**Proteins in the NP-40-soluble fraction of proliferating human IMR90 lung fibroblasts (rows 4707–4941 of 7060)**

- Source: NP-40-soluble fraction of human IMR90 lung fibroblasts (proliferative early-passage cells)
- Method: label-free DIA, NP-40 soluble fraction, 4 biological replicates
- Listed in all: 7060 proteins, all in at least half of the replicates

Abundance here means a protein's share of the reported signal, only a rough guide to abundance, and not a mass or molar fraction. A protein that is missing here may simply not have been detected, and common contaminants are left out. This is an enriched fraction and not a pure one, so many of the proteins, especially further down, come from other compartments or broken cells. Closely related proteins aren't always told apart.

rank	gene	accession	protein name	abundance (ppm)	detected in	annotated in
4707	CDC27	P30260	Cell division cycle protein 27 homolog	28	4/4	nucleus and cytoplasm
4708	FKBP8	Q14318	Peptidyl-prolyl cis-trans isomerase FKBP8	28	4/4	mitochondrion
4709	DOLK	Q9UPQ8	Dolichol kinase	28	4/4	endoplasmic reticulum
4710	DCP1B	Q8IZD4	mRNA-decapping enzyme 1B	28	4/4	cytoplasm and nucleus
4711	TMEM127	O75204	Transmembrane protein 127	28	4/4	cell membrane and cytoplasm
4712	CDK5	Q00535	Cyclin-dependent kinase 5	28	4/4	cytoplasm and nucleus
4713	HAL	P42357	Histidine ammonia-lyase	28	4/4	
4714	VCAN	P13611	Versican core protein	28	4/4	secreted and extracellular space
4715	BACE2	Q9Y5Z0	Beta-secretase 2	28	4/4	cell membrane and Golgi
4716	CCDC91	Q7Z6B0	Coiled-coil domain-containing protein 91	28	4/4	membrane and Golgi
4717	FAM107B	Q9H098	Protein FAM107B	28	4/4	
4718	ATP2B3	Q16720	Plasma membrane calcium-transporting ATPase 3	28	2/4	cell membrane and presynaptic cell membrane
4719	PKP4	Q99569	Plakophilin-4	28	4/4	cell junction and desmosome
4720	FKTN	O75072	Ribitol-5-phosphate transferase FKTN	28	3/4	Golgi and cytoplasm
4721	GAK	O14976	Cyclin-G-associated kinase	28	4/4	cytoplasm and perinuclear region
4722	MKLN1	Q9UL63	Muskelin	28	4/4	cytoplasm and cytosol
4723	IFI16	Q16666	Gamma-interferon-inducible protein 16	28	4/4	nucleus and cytoplasm
4724	SNX30	Q5VWJ9	Sorting nexin-30	28	4/4	early endosome membrane
4725	TMEM132A	Q24JP5	Transmembrane protein 132A	28	4/4	Golgi and endoplasmic reticulum
4726	NIPA2	Q8N8Q9	Magnesium transporter NIPA2	28	4/4	cell membrane and early endosome
4727	SPRY2	O43597	Protein sprouty homolog 2	28	4/4	cytoplasm and cytoskeleton
4728	FUT8	Q9BYC5	Alpha-(1,6)-fucosyltransferase	28	4/4	Golgi
4729	ZHX3	Q9H4I2	Zinc fingers and homeoboxes protein 3	28	4/4	nucleus
4730	DHX8	Q14562	ATP-dependent RNA helicase DHX8	28	4/4	nucleus
4731	NADK	O95544	NAD kinase	28	4/4	
4732	TUBB4A	P04350	Tubulin beta-4A chain	28	4/4	cytoplasm and cytoskeleton
4733	LACC1	Q8IV20	Purine nucleoside phosphorylase LACC1	28	4/4	cytoplasm and nucleus
4734	HAUS6	Q7Z4H7	HAUS augmin-like complex subunit 6	28	4/4	cytoplasm and cytoskeleton
4735	RNASET2	O00584	Ribonuclease T2	28	4/4	secreted and lysosome
4736	ACVR1	Q04771	Activin receptor type-1	28	4/4	membrane
4737	SNX21	Q969T3	Sorting nexin-21	28	4/4	cytoplasmic vesicle membrane and early endosome membrane
4738	HACD1	B0YJ81	Very-long-chain (3R)-3-hydroxyacyl-CoA dehydratase 1	28	4/4	endoplasmic reticulum
4739	CSGALNACT2	Q8N6G5	Chondroitin sulfate N-acetylgalactosaminyltransferase 2	28	4/4	Golgi
4740	TOR2A	Q5JU69	Torsin-2A	27	4/4	endoplasmic reticulum
4741	MTARC2	Q969Z3	Mitochondrial amidoxime reducing component 2	27	4/4	mitochondrion and peroxisome
4742	NUP133	Q8WUM0	Nuclear pore complex protein Nup133	27	4/4	nucleus and nuclear pore complex
4743	NUDT14	O95848	Uridine diphosphate glucose pyrophosphatase NUDT14	27	4/4	cytoplasm
4744	SLCO3A1	Q9UIG8	Solute carrier organic anion transporter family member 3A1	27	4/4	basolateral cell membrane and apical cell membrane
4745	UEVLD	Q8IX04	Ubiquitin-conjugating enzyme E2 variant 3	27	4/4	
4746	OPLAH	O14841	5-oxoprolinase	27	4/4	cytoplasm and cytosol
4747	ARHGEF40	Q8TER5	Rho guanine nucleotide exchange factor 40	27	4/4	cytoplasm
4748	PAK1IP1	Q9NWT1	p21-activated protein kinase-interacting protein 1	27	4/4	nucleus and nucleolus
4749	SPAG5	Q96R06	Sperm-associated antigen 5	27	4/4	cytoplasm and cytoskeleton
4750	REPS1	Q96D71	RalBP1-associated Eps domain-containing protein 1	27	4/4	membrane and clathrin-coated pit
4751	MFSD3	Q96ES6	Major facilitator superfamily domain-containing protein 3	27	3/4	membrane
4752	RIPK2	O43353	Receptor-interacting serine/threonine-protein kinase 2	27	4/4	cytoplasm and cell membrane
4753	ABHD13	Q7L211	Protein ABHD13	27	4/4	membrane
4754	H7C417	H7C417	CRAL-TRIO domain-containing protein	27	4/4	
4755	SDHAF2	Q9NX18	Succinate dehydrogenase assembly factor 2, mitochondrial	27	4/4	mitochondrion
4756	INTS14	Q96SY0	Integrator complex subunit 14	27	4/4	nucleus
4757	OTUD6B	Q8N6M0	Deubiquitinase OTUD6B	27	4/4	
4758	ZNF622	Q969S3	Cytoplasmic 60S subunit biogenesis factor ZNF622	27	4/4	cytoplasm and nucleus
4759	CUEDC2	Q9H467	CUE domain-containing protein 2	27	4/4	cytoplasm and nucleus
4760	NAT14	Q8WUY8	Probable N-acetyltransferase 14	27	4/4	membrane
4761	S1PR3	Q99500	Sphingosine 1-phosphate receptor 3	27	4/4	cell membrane
4762	SYS1	Q8N2H4	Protein SYS1 homolog	27	4/4	Golgi
4763	TULP3	O75386	Tubby-related protein 3	27	4/4	nucleus and cell membrane
4764	OTUD4	Q01804	OTU domain-containing protein 4	27	4/4	cytoplasm and nucleus
4765	SNX24	Q9Y343	Sorting nexin-24	27	4/4	cytoplasmic vesicle membrane
4766	CNOT10	Q9H9A5	CCR4-NOT transcription complex subunit 10	27	4/4	cytoplasm and nucleus
4767	BECN1	Q14457	Beclin-1	27	4/4	cytoplasm and Golgi
4768	YY1	P25490	Transcriptional repressor protein YY1	27	4/4	nucleus
4769	C5orf24	Q7Z6I8	UPF0461 protein C5orf24	27	4/4	
4770	POLD3	Q15054	DNA polymerase delta subunit 3	27	4/4	cytoplasm and nucleus
4771	TYMP	P19971	Thymidine phosphorylase	27	4/4	
4772	TBC1D10B	Q4KMP7	TBC1 domain family member 10B	27	4/4	cytoplasm and cell membrane
4773	CTU2	Q2VPK5	Cytoplasmic tRNA 2-thiolation protein 2	27	4/4	cytoplasm
4774	TSPYL5	Q86VY4	Testis-specific Y-encoded-like protein 5	27	4/4	
4775	SLC38A9	Q8NBW4	Neutral amino acid transporter 9	27	3/4	lysosome and late endosome membrane
4776	WRNIP1	Q96S55	ATPase WRNIP1	27	4/4	nucleus and cytoplasm
4777	COL8A1	P27658	Collagen alpha-1(VIII) chain	27	4/4	secreted and extracellular space
4778	DIDO1	Q9BTC0	Death-inducer obliterator 1	27	4/4	cytoplasm and nucleus
4779	CEMIP	Q8WUJ3	Cell migration-inducing and hyaluronan-binding protein	27	4/4	nucleus and cytoplasm
4780	SH3D19	A0A0U1RQE4	SH3 domain-containing protein 19	27	4/4	
4781	POLR3F	Q9H1D9	DNA-directed RNA polymerase III subunit RPC6	27	4/4	nucleus
4782	MED4	Q9NPJ6	Mediator of RNA polymerase II transcription subunit 4	27	4/4	nucleus
4783	EFNB1	P98172	Ephrin-B1	27	4/4	cell membrane and membrane raft
4784	ARID1A	O14497	AT-rich interactive domain-containing protein 1A	27	4/4	nucleus
4785	RNASEH2A	O75792	Ribonuclease H2 subunit A	27	4/4	nucleus
4786	POLR1F	Q3B726	DNA-directed RNA polymerase I subunit RPA43	27	4/4	nucleus and nucleolus
4787	MRPL10	Q7Z7H8	Large ribosomal subunit protein uL10m	27	4/4	mitochondrion
4788	MTERF3	Q96E29	Transcription termination factor 3, mitochondrial	27	4/4	mitochondrion
4789	SLC5A6	Q9Y289	Sodium-dependent multivitamin transporter	27	4/4	cell membrane and apical cell membrane
4790	RBM5	P52756	RNA-binding protein 5	27	4/4	nucleus
4791	MAPK13	O15264	Mitogen-activated protein kinase 13	27	4/4	
4792	BACH1	O14867	Transcription regulator protein BACH1	27	4/4	nucleus
4793	SUDS3	Q9H7L9	Sin3 histone deacetylase corepressor complex component SDS3	27	4/4	nucleus
4794	ARHGAP10	A1A4S6	Rho GTPase-activating protein 10	27	4/4	cytoplasm and perinuclear region
4795	NDE1	Q9NXR1	Nuclear distribution protein nudE homolog 1	27	4/4	cytoplasm and cytoskeleton
4796	ASH2L	Q9UBL3	Set1/Ash2 histone methyltransferase complex subunit ASH2	27	4/4	nucleus
4797	RYBP	Q8N488	RING1 and YY1-binding protein	27	3/4	nucleus and cytoplasm
4798	IL13RA1	P78552	Interleukin-13 receptor subunit alpha-1	27	4/4	membrane
4799	TFDP1	Q14186	Transcription factor Dp-1	27	4/4	nucleus and cytoplasm
4800	DIPK2A	Q8NDZ4	Divergent protein kinase domain 2A	27	4/4	cytoplasmic vesicle and copi-coated vesicle
4801	IMP4	Q96G21	U3 small nucleolar ribonucleoprotein protein IMP4	27	4/4	nucleus and nucleolus
4802	RNPS1	Q15287	RNA-binding protein with serine-rich domain 1	27	4/4	nucleus and cytoplasm
4803	EXOC6	Q8TAG9	Exocyst complex component 6	27	4/4	cytoplasm and perinuclear region
4804	FICD	Q9BVA6	Protein adenylyltransferase FICD	27	3/4	endoplasmic reticulum
4805	NXF1	Q9UBU9	Nuclear RNA export factor 1	27	4/4	nucleus and nucleoplasm
4806	USP8	P40818	Ubiquitin carboxyl-terminal hydrolase 8	27	4/4	cytoplasm and nucleus
4807	PIK3C3	Q8NEB9	Phosphatidylinositol 3-kinase catalytic subunit type 3	26	4/4	midbody and late endosome
4808	TMEM200A	Q86VY9	Transmembrane protein 200A	26	4/4	membrane
4809	NCK2	O43639	Cytoplasmic protein NCK2	26	4/4	cytoplasm and endoplasmic reticulum
4810	DIP2B	Q9P265	Disco-interacting protein 2 homolog B	26	4/4	cell projection and dendrite
4811	WNK1	Q9H4A3	Serine/threonine-protein kinase WNK1	26	4/4	cytoplasm and nucleus
4812	DIS3L2	Q8IYB7	DIS3-like exonuclease 2	26	4/4	cytoplasm and p-body
4813	TMEM168	Q9H0V1	Transmembrane protein 168	26	4/4	nucleus
4814	HNMT	P50135	Histamine N-methyltransferase	26	4/4	cytoplasm
4815	TAP1	Q03518	Antigen peptide transporter 1	26	4/4	endoplasmic reticulum
4816	RPS6KA1	Q15418	Ribosomal protein S6 kinase alpha-1	26	4/4	nucleus and cytoplasm
4817	INTS10	Q9NVR2	Integrator complex subunit 10	26	4/4	nucleus
4818	WASF1	Q92558	Actin-binding protein WASF1	26	4/4	cytoplasm and cytoskeleton
4819	RIC8B	Q9NVN3	Chaperone Ric-8B	26	4/4	cytoplasm and cell cortex
4820	DCC	P43146	Netrin receptor DCC	26	4/4	membrane
4821	KANK2	Q63ZY3	KN motif and ankyrin repeat domain-containing protein 2	26	4/4	cytoplasm and mitochondrion
4822	EXOG	Q9Y2C4	Nuclease EXOG, mitochondrial	26	4/4	mitochondrion
4823	TAGLN3	Q9UI15	Transgelin-3	26	4/4	
4824	SLC22A4	Q9H015	Solute carrier family 22 member 4	26	4/4	apical cell membrane and basal cell membrane
4825	ITCH	Q96J02	E3 ubiquitin-protein ligase Itchy homolog	26	4/4	cell membrane and cytoplasm
4826	MANEA	Q5SRI9	Glycoprotein endo-alpha-1,2-mannosidase	26	4/4	Golgi
4827	FOXRED1	Q96CU9	FAD-dependent oxidoreductase domain-containing protein 1	26	4/4	mitochondrion
4828	NUB1	Q9Y5A7	NEDD8 ultimate buster 1	26	4/4	nucleus
4829	DDX59	Q5T1V6	Probable ATP-dependent RNA helicase DDX59	26	4/4	cytoplasm and nucleus
4830	CYBRD1	Q53TN4	Plasma membrane ascorbate-dependent reductase CYBRD1	26	4/4	cell membrane and apical cell membrane
4831	GPHN	Q9NQX3	Gephyrin	26	4/4	postsynaptic cell membrane and cell membrane
4832	ATP5PF	P18859	ATP synthase peripheral stalk subunit F6, mitochondrial	26	3/4	mitochondrion
4833	MT-ND4	P03905	NADH-ubiquinone oxidoreductase chain 4	26	4/4	mitochondrion
4834	GPALPP1	Q8IXQ4	GPALPP motifs-containing protein 1	26	4/4	
4835	CLSTN3	Q9BQT9	Calsyntenin-3	26	4/4	postsynaptic cell membrane and endoplasmic reticulum
4836	TMEM68	Q96MH6	DGAT1/2-independent enzyme synthesizing storage lipids	26	4/4	endoplasmic reticulum
4837	COL4A2	P08572	Collagen alpha-2(IV) chain	26	4/4	secreted and extracellular space
4838	TMEM104	Q8NE00	Transmembrane protein 104	26	4/4	membrane
4839	ECSIT	Q9BQ95	Evolutionarily conserved signaling intermediate in Toll pathway, mitochondrial	26	4/4	cytoplasm and nucleus
4840	ARHGAP22	Q7Z5H3	Rho GTPase-activating protein 22	26	3/4	cytoplasm and nucleus
4841	LIX1L	Q8IVB5	LIX1-like protein	26	4/4	
4842	CASTOR2	A6NHX0	Cytosolic arginine sensor for mTORC1 subunit 2	26	4/4	cytoplasm and cytosol
4843	EEF1AKMT2	Q5JPI9	EEF1A lysine methyltransferase 2	26	4/4	cytoplasm and nucleus
4844	STK38	Q15208	Serine/threonine-protein kinase 38	26	4/4	nucleus and cytoplasm
4845	EHMT2	Q96KQ7	Histone-lysine N-methyltransferase EHMT2	26	4/4	nucleus and chromosome
4846	MACROH2A1	O75367	Core histone macro-H2A.1	26	4/4	nucleus and chromosome
4847	FNBP1	Q96RU3	Formin-binding protein 1	26	4/4	cytoplasm and cytoskeleton
4848	TRAPPC14	Q8WVR3	Trafficking protein particle complex subunit 14	26	2/4	cytoplasm and cytoskeleton
4849	PCDHGB5	Q9Y5G0	Protocadherin gamma-B5	26	4/4	cell membrane
4850	LPP	Q93052	Lipoma-preferred partner	26	4/4	nucleus and cytoplasm
4851	SLC10A3	P09131	P3 protein	26	4/4	membrane
4852	NMNAT1	Q9HAN9	Nicotinamide/nicotinic acid mononucleotide adenylyltransferase 1	26	4/4	nucleus
4853	PARG	Q86W56	Poly(ADP-ribose) glycohydrolase	26	4/4	nucleus and cytoplasm
4854	COMMD6	Q7Z4G1	COMM domain-containing protein 6	26	4/4	nucleus and cytoplasm
4855	VPS35L	Q7Z3J2	VPS35 endosomal protein-sorting factor-like	26	4/4	membrane and endosome
4856	CYB5R2	Q6BCY4	NADH-cytochrome b5 reductase 2	26	4/4	
4857	WDR36	Q8NI36	WD repeat-containing protein 36	26	4/4	nucleus and nucleolus
4858	KCNK2	O95069	Potassium channel subfamily K member 2	26	4/4	cell membrane and endoplasmic reticulum
4859	RCAN1	P53805	Calcipressin-1	25	4/4	
4860	SNX33	Q8WV41	Sorting nexin-33	25	4/4	cytoplasm and cytosol
4861	ZW10	O43264	Centromere/kinetochore protein zw10 homolog	25	4/4	cytoplasm and endoplasmic reticulum
4862	HPDL	Q96IR7	4-hydroxyphenylpyruvate dioxygenase-like protein	25	4/4	mitochondrion
4863	SEMA4B	Q9NPR2	Semaphorin-4B	25	4/4	membrane
4864	LDLRAP1	Q5SW96	Low density lipoprotein receptor adapter protein 1	25	4/4	cytoplasm
4865	STAT5B	P51692	Signal transducer and activator of transcription 5B	25	4/4	cytoplasm and nucleus
4866	XYLT2	Q9H1B5	Xylosyltransferase 2	25	4/4	Golgi and secreted
4867	METTL9	Q9H1A3	Protein-L-histidine N-pros-methyltransferase	25	4/4	endoplasmic reticulum and mitochondrion
4868	ZER1	Q7Z7L7	Protein zer-1 homolog	25	4/4	
4869	EXOC1	Q9NV70	Exocyst complex component 1	25	4/4	midbody and midbody ring
4870	ZCRB1	Q8TBF4	Zinc finger CCHC-type and RNA-binding motif-containing protein 1	25	4/4	nucleus and nucleoplasm
4871	BAD	Q92934	Bcl2-associated agonist of cell death	25	4/4	mitochondrion and cytoplasm
4872	AGO1	Q9UL18	Protein argonaute-1	25	4/4	cytoplasm and p-body
4873	GSTA4	O15217	Glutathione S-transferase A4	25	4/4	cytoplasm
4874	BCR	P11274	Breakpoint cluster region protein	25	4/4	postsynaptic density and cell projection
4875	SMC6	Q96SB8	Structural maintenance of chromosomes protein 6	25	4/4	nucleus and chromosome
4876	MMAB	Q96EY8	Corrinoid adenosyltransferase MMAB	25	4/4	mitochondrion
4877	TRMT11	Q7Z4G4	tRNA (guanine(10)-N(2))-methyltransferase TRMT11	25	4/4	cytoplasm
4878	ENOSF1	Q7L5Y1	Mitochondrial enolase superfamily member 1	25	4/4	mitochondrion
4879	ATL2	Q8NHH9	Atlastin-2	25	4/4	endoplasmic reticulum
4880	SH3BP2	P78314	SH3 domain-binding protein 2	25	4/4	
4881	SYF2	O95926	Pre-mRNA-splicing factor SYF2	25	3/4	nucleus
4882	CDC5L	Q99459	Cell division cycle 5-like protein	25	4/4	nucleus and cytoplasm
4883	REPIN1	Q9BWE0	DNA-binding protein REPIN1	25	4/4	nucleus and cytoplasm
4884	HSF1	Q00613	Heat shock factor protein 1	25	4/4	nucleus and cytoplasm
4885	DNMBP	Q6XZF7	Dynamin-binding protein	25	4/4	cytoplasm and Golgi
4886	EPHA4	P54764	Ephrin type-A receptor 4	25	4/4	cell membrane and cell projection
4887	KIFAP3	Q92845	Kinesin-associated protein 3	25	4/4	
4888	KIRREL1	Q96J84	Kin of IRRE-like protein 1	25	4/4	cell membrane
4889	PEX14	O75381	Peroxisomal membrane protein PEX14	25	4/4	peroxisome
4890	PUS3	Q9BZE2	tRNA pseudouridine(38/39) synthase	25	3/4	nucleus
4891	DAP	P51397	Death-associated protein 1	25	4/4	
4892	PCDHGC3	Q9UN70	Protocadherin gamma-C3	25	4/4	cell membrane
4893	CHAMP1	Q96JM3	Chromosome alignment-maintaining phosphoprotein 1	25	4/4	nucleus and chromosome
4894	TCP11L1	Q9NUJ3	T-complex protein 11-like protein 1	25	4/4	
4895	MMS19	Q96T76	MMS19 nucleotide excision repair protein homolog	25	4/4	nucleus and cytoplasm
4896	MAN1C1	Q9NR34	Mannosyl-oligosaccharide 1,2-alpha-mannosidase IC	25	4/4	Golgi
4897	ZC3H7B	Q9UGR2	Zinc finger CCCH domain-containing protein 7B	25	4/4	nucleus
4898	PPP4R2	Q9NY27	Serine/threonine-protein phosphatase 4 regulatory subunit 2	25	4/4	cytoplasm and cytoskeleton
4899	FEZ2	Q9UHY8	Fasciculation and elongation protein zeta-2	25	4/4	
4900	UNC119B	A6NIH7	Protein unc-119 homolog B	25	4/4	cell projection and cilium
4901	A0A1W2PQ13	A0A1W2PQ13	Major facilitator superfamily domain containing 14A	25	4/4	
4902	RHOT1	Q8IXI2	Mitochondrial Rho GTPase 1	25	4/4	mitochondrion
4903	TCF25	Q9BQ70	Ribosome quality control complex subunit TCF25	25	4/4	nucleus and cytoplasm
4904	CHLSN	Q9BRJ6	Protein cholesin	25	4/4	secreted
4905	BRAP	Q7Z569	BRCA1-associated protein	25	4/4	cytoplasm
4906	DHTKD1	Q96HY7	2-oxoadipate dehydrogenase complex component E1	25	4/4	mitochondrion
4907	TSPYL1	Q9H0U9	Testis-specific Y-encoded-like protein 1	25	4/4	nucleus and nucleolus
4908	SLC25A44	Q96H78	Solute carrier family 25 member 44	25	4/4	mitochondrion
4909	MTMR6	Q9Y217	Phosphatidylinositol-3,5-bisphosphate 3-phosphatase MTMR6	25	4/4	cytoplasm and endoplasmic reticulum
4910	PYCR1	P32322	Pyrroline-5-carboxylate reductase 1, mitochondrial	25	4/4	mitochondrion
4911	CCDC9	Q9Y3X0	Coiled-coil domain-containing protein 9	25	4/4	
4912	MEF2A	Q02078	Myocyte-specific enhancer factor 2A	25	3/4	nucleus
4913	POGZ	Q7Z3K3	Pogo transposable element with ZNF domain	25	4/4	nucleus and chromosome
4914	PYROXD1	Q8WU10	Pyridine nucleotide-disulfide oxidoreductase domain-containing protein 1	25	4/4	nucleus and cytoplasm
4915	OTUD7B	Q6GQQ9	OTU domain-containing protein 7B	25	4/4	cytoplasm and nucleus
4916	UACA	Q9BZF9	Uveal autoantigen with coiled-coil domains and ankyrin repeats	25	4/4	nucleus and cytoplasm
4917	BLOC1S5	Q8TDH9	Biogenesis of lysosome-related organelles complex 1 subunit 5	25	4/4	
4918	TAMM41	Q96BW9	Phosphatidate cytidylyltransferase, mitochondrial	25	4/4	mitochondrion
4919	CC2D1B	Q5T0F9	Coiled-coil and C2 domain-containing protein 1B	25	4/4	nucleus
4920	FNBP4	Q8N3X1	Formin-binding protein 4	25	4/4	
4921	LAMA1	P25391	Laminin subunit alpha-1	25	4/4	secreted and extracellular space
4922	HAUS8	Q9BT25	HAUS augmin-like complex subunit 8	24	4/4	cytoplasm and cytoskeleton
4923	SIK2	Q9H0K1	Serine/threonine-protein kinase SIK2	24	4/4	cytoplasm and endoplasmic reticulum
4924	E2F4	Q16254	Transcription factor E2F4	24	4/4	nucleus
4925	INPP5A	Q14642	Inositol polyphosphate-5-phosphatase A	24	4/4	cell membrane and cell projection
4926	ARHGEF7	Q14155	Rho guanine nucleotide exchange factor 7	24	4/4	cell junction and focal adhesion
4927	SLC43A3	Q8NBI5	Equilibrative nucleobase transporter 1	24	4/4	basolateral cell membrane
4928	NPR2	P20594	Atrial natriuretic peptide receptor 2	24	4/4	cell membrane
4929	CLSTN1	O94985	Calsyntenin-1	24	4/4	postsynaptic cell membrane and endoplasmic reticulum
4930	TBC1D10A	Q9BXI6	TBC1 domain family member 10A	24	4/4	cell projection and microvillus
4931	WWTR1	Q9GZV5	WW domain-containing transcription regulator protein 1	24	4/4	nucleus and cytoplasm
4932	WDR13	Q9H1Z4	WD repeat-containing protein 13	24	4/4	nucleus
4933	CTU1	Q7Z7A3	Cytoplasmic tRNA 2-thiolation protein 1	24	4/4	cytoplasm
4934	ARF3	P61204	ADP-ribosylation factor 3	24	4/4	Golgi and cytoplasm
4935	KIFC1	Q9BW19	Kinesin-like protein KIFC1	24	4/4	nucleus and cytoplasm
4936	LRRFIP2	Q9Y608	Leucine-rich repeat flightless-interacting protein 2	24	4/4	
4937	PPP1R37	O75864	Protein phosphatase 1 regulatory subunit 37	24	4/4	
4938	ACADS	P16219	Short-chain specific acyl-CoA dehydrogenase, mitochondrial	24	4/4	mitochondrion
4939	ASAP2	O43150	Arf-GAP with SH3 domain, ANK repeat and PH domain-containing protein 2	24	4/4	cytoplasm and Golgi
4940	SKIC2	Q15477	Superkiller complex protein 2	24	4/4	nucleus and cytoplasm
4941	PPIG	Q13427	Peptidyl-prolyl cis-trans isomerase G	24	4/4	nucleus